## TG O-16:0_22:4_22:5

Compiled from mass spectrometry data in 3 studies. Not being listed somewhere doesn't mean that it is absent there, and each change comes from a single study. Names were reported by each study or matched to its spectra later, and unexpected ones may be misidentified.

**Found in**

• MIA PaCa-2 cells (Homo sapiens) | 1 study
• mPDAC1 cells (Mus musculus) | 1 study
• pancreatic cancer cells (Mus musculus) | 1 study
• bone marrow-derived macrophages (Mus musculus) | 1 study

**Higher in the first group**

• arginine supplementation (1.149 mM) vs none, in TIFM with lipid-replete serum — KrasG12D; Trp53-null mouse pancreatic ductal adenocarcinoma cells (mPDAC1) cultured in TIFM supplemented with 1.149 mM arginine vs KrasG12D; Trp53-null mouse pancreatic ductal adenocarcinoma cells (mPDAC1) cultured in TIFM — 3.5-fold (n=3)

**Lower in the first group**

• LPS plus IFNγ vs untreated — bone marrow-derived macrophages from mice — 6.7-fold (n=4)
• lipid-depleted vs lipid-replete serum, in RPMI — KrasG12D; Trp53-null mouse pancreatic ductal adenocarcinoma cells (mPDAC1) cultured in RPMI-1640 — 3.1-fold (n=3)
• lipid-depleted vs lipid-replete serum, in TIFM — KrasG12D; Trp53-null mouse pancreatic ductal adenocarcinoma cells (mPDAC1) cultured in TIFM — 4.5-fold (n=3)
• lipid-depleted vs lipid-replete serum, in TIFM + arginine — KrasG12D; Trp53-null mouse pancreatic ductal adenocarcinoma cells (mPDAC1) cultured in TIFM supplemented with 1.149 mM arginine — 2.1-fold (n=3)